## Mus musculus Napb Beta-soluble NSF attachment protein

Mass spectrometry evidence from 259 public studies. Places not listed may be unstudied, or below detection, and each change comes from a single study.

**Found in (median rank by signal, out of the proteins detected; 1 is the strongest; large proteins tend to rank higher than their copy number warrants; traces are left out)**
• frontal cortex [no. 68 of 4200 (3 studies, 62 to 330)]
• cultured hippocampal neurons [no. 130 of 4400 (1 study)]
• prefrontal cortex [no. 160 of 5600 (4 studies, 130 to 270)]
• hippocampal graft (Homo sapiens with Mus musculus) [no. 190 of 7600 (1 study)]
• olfactory bulb [no. 140 of 3600 (3 studies, 82 to 300)]
• hippocampus [no. 150 of 4000 (49 studies, middle half 130 to 220)]
• ventral tegmental area [no. 140 of 3200 (1 study)]
• cerebral cortex [no. 170 of 4400 (16 studies, middle half 140 to 270)]
• striatum [no. 180 of 4700 (11 studies, middle half 140 to 390)]
• motor cortex [no. 130 of 2100 (1 study)]
• primary neurons [no. 210 of 5000 (2 studies, 210 to 220)]
• thalamus [no. 230 of 5200 (2 studies, 180 to 280)]
• cortex [no. 190 of 3400 (4 studies, 120 to 280)]
• nucleus accumbens [no. 140 of 1700 (4 studies, 110 to 170)]
• corpus callosum [no. 240 of 5100 (2 studies, 180 to 300)]
• brain [no. 230 of 4400 (46 studies, middle half 160 to 320)]
• hippocampal neurons [no. 310 of 8000 (1 study)]
• medial prefrontal cortex [no. 190 of 2400 (1 study)]
• mixed forebrain culture [no. 230 of 3300 (1 study)]
• hippocampal CA pyramidal cell layer [no. 260 of 3800 (1 study)]
• caudate putamen [no. 170 of 1500 (1 study)]
• medial forebrain bundle [no. 170 of 1500 (1 study)]
• ventral mesencephalon [no. 180 of 1500 (1 study)]
• cortico-hippocampal neurons [no. 310 of 3800 (1 study)]
• cerebellum [no. 300 of 3500 (12 studies, middle half 270 to 360)]
• brainstem [no. 360 of 5000 (2 studies, 230 to 500)]
• hypothalamus [no. 330 of 3900 (9 studies, middle half 210 to 370)]
• forebrain excitatory neurons [no. 390 of 4700 (1 study)]
• dentate gyrus [no. 350 of 3800 (2 studies, 250 to 460)]
• spinal cord [no. 330 of 3300 (6 studies, 220 to 560)]
• dentate gyrus granule cell layer [no. 360 of 3700 (1 study)]
• neural retina [no. 470 of 6200 (2 studies, 240 to 690)]
• retina [no. 410 of 3800 (14 studies, middle half 340 to 520)]
• Purkinje cells [no. 350 of 2600 (1 study)]
• midbrain [no. 530 of 5100 (1 study)]
• hippocampal slice culture [no. 380 of 1800 (1 study)]
• circle of Willis [no. 600 of 4000 (1 study)]
• forebrain [no. 670 of 4700 (2 studies, 160 to 1200)]
• cortical neurons [no. 690 of 4900 (9 studies, middle half 510 to 780)]
• dorsal root ganglion [no. 1000 of 7900 (3 studies, 730 to 1100)]
• peripheral nerve [no. 620 of 2900 (1 study)]
• cortical neurons (Mus musculus with West Nile virus) [no. 890 of 4800 (1 study)]
• cerebral microvessels [no. 660 of 2300 (1 study)]
• reticulocytes [no. 630 of 1900 (1 study)]
• sciatic nerve [no. 1100 of 5500 (6 studies, 650 to 1800)]
• cortical cultures (Mus musculus with Human alphaherpesvirus 1) [no. 1100 of 4100 (1 study)]
• rod photoreceptors [no. 560 of 1100 (1 study)]
• cortical cultures [no. 1200 of 4200 (1 study)]
• cortical GFP-negative cells [no. 1300 of 4700 (1 study)]
• astrocytes [no. 1600 of 6200 (1 study)]
• Neuro-2a cells [no. 2900 of 7200 (2 studies, 2900 to 3000)]
• inhibitory forebrain neurons [no. 2300 of 3800 (1 study)]
• Th17 cells [no. 2100 of 3100 (1 study)]
• neuroblastoma tumor [no. 3800 of 8200 (2 studies, 3700 to 4000)]
• brain endothelial cells [no. 3200 of 5500 (3 studies, 2700 to 3500)]
• embryonic cerebral cortex [no. 3300 of 6200 (2 studies, 3200 to 3500)]
• embryo head [no. 3700 of 7400 (1 study)]
• lung tumor [no. 2800 of 4400 (1 study)]
• microglia [no. 3400 of 6300 (5 studies, 3100 to 4300)]
• large intestine [no. 4200 of 7300 (1 study)]
• colon [no. 4700 of 8800 (1 study)]
• stomach [no. 4800 of 7400 (2 studies, 4200 to 5300)]
• MIN6 cells [no. 5400 of 8300 (1 study)]

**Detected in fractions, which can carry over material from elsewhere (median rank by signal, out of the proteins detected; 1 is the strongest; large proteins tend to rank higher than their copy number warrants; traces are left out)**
• hippocampus, FACS-sorted mossy fiber synaptosomes [no. 64 of 2400 (1 study)]
• brain, synaptoneurosomes [no. 110 of 4300 (1 study)]
• cerebral cortex, synaptosomes [no. 150 of 6400 (2 studies, 140 to 160)]
• hippocampus, cytosol [no. 170 of 7800 (1 study)]
• cerebral cortex, cytosol [no. 180 of 8200 (1 study)]
• hippocampus, synaptosomes [no. 140 of 3900 (6 studies, 25 to 240)]
• cerebral cortex, synaptoneurosomes [no. 170 of 5500 (2 studies, 130 to 210)]
• inferior colliculus, synaptosome-enriched P2 fraction [no. 160 of 4700 (1 study)]
• striatum synaptosomes, synaptosomes [no. 140 of 2500 (1 study)]
• brain, synaptosomes [no. 120 of 1800 (1 study)]
• striatum, extracellular vesicles [no. 86 of 790 (1 study)]
• striatum, synaptosomes [no. 220 of 4300 (2 studies, 130 to 310)]
• cortical neuron neurites, neurites [no. 230 of 4500 (1 study)]
• brain, extracellular vesicles [no. 140 of 1700 (4 studies, 61 to 190)]
• synaptosomes [no. 190 of 2300 (2 studies, 160 to 220)]
• brain, mitochondria [no. 190 of 2400 (3 studies, 160 to 300)]
• cerebellum, synaptic membranes [no. 220 of 3000 (1 study)]
• spinal cord, insoluble fraction [no. 250 of 3800 (1 study)]
• prefrontal cortex, synaptic membranes [no. 230 of 3100 (1 study)]
• hippocampus, synaptic membranes [no. 230 of 2900 (1 study)]
• hippocampus, P2 membrane fraction [no. 230 of 2900 (1 study)]
• retina, membranes [no. 290 of 4200 (1 study)]
• striatum, synaptic membranes [no. 250 of 2700 (2 studies, 180 to 320)]
• cortical neuron soma, soma [no. 370 of 5800 (1 study)]
• striatum, crude synaptosomes [no. 150 of 830 (1 study)]
• brain microvessels, microvascular fragments [no. 500 of 9100 (1 study)]
• brain, membranes [no. 320 of 3700 (4 studies, 200 to 350)]
• hippocampus, soluble fraction [no. 210 of 1500 (1 study)]
• cerebral cortex, synaptic membranes [no. 200 of 1100 (1 study)]
• forebrain, integral membranes [no. 270 of 1900 (1 study)]
• brain, nucleus [no. 340 of 3100 (1 study)]
• brain and spinal cord, myelin [no. 440 of 4400 (1 study)]
• cortical neurons, membranes [no. 320 of 2100 (1 study)]
• striatum, synaptic mitochondria [no. 230 of 1000 (1 study)]
• brain, pericentric heterochromatin [no. 420 of 2800 (1 study)]
• brain, myelin [no. 340 of 1600 (1 study)]
• cerebellar neurons, axons [no. 290 of 1100 (1 study)]
• frontal cortex, synaptosomes [no. 930 of 3100 (1 study)]

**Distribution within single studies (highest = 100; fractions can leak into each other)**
• telencephalon 100, cerebellum 69, skeletal muscle 49, heart 46, down to spleen 33
• brain 100, kidney 9, liver 9
• brain 100, liver 11, kidney 9
• brain 100, large intestine 3, stomach 3, small intestine 1, down to subcutaneous white adipose tissue 1
• dorsal spinal cord 100, dorsal root ganglion 22, sciatic nerve 22, paw skin 3

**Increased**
• brain of C57BL/6J mice; 4 weeks vs 1 week of age: 2.4x (n=9)
• cerebellar synaptosomes of postnatal day 14 mice; Cstb knockout vs wild type: 2x (n=5)
• neocortex lysate of CD-1 mice; E15.5 vs E14: 3.1x (n=3)
• neocortex lysate of CD-1 mice; P0 vs E17: 1.9x (n=3)
• polysome fraction from neocortex of CD-1 mice; E17 vs E15.5: 1.9x (n=3)

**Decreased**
• heart tissue of mice; heterozygous Chchd10 mutant knock-in vs wild type: 1.4x (n=4)
• right ventricle of mice; Pkp2 conditional knockout vs control: 1.5x (n=5)
• striatum of mice; R6/2 vs non-carrier, both with astrocyte-targeted ZFP: 1.6x (n=3)

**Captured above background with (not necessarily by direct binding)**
• Cplx4 peptide affinity purifications from detergent extracts of adult mouse retina; wild-type Cplx4 peptide pull-down vs SNARE-binding-deficient mutant Cplx4 peptide pull-down: 7.6x (n=6, technical repeats)

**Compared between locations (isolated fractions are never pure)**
• Mus musculus brain; MDVs vs parental mitochondria, PINK1 wild-type: 8.9x lower (n=3)
• Mus musculus brain; MDVs vs parental mitochondria, PINK1 knockout: 8.8x lower (n=3)
• Mus musculus; brain capillary fraction vs whole brain lysate: 5.1x lower (n=4)
• Mus musculus; isolated brain endothelial cells vs full brain tissue: 23x lower (n=4)
• Mus musculus; cerebellum vs frontal cortex: 1.5x lower (n=8)
• Mus musculus; dorsal spinal cord vs dorsal root ganglia: 4.5x higher (n=6)
• Mus musculus; kidney vs brain: 11x lower (n=2)
• Mus musculus; liver vs brain: 11x lower (n=2)
• Mus musculus; liver vs brain: 8.8x lower (n=2)
• Mus musculus; telencephalon vs cerebellum: 1.4x higher (n=4)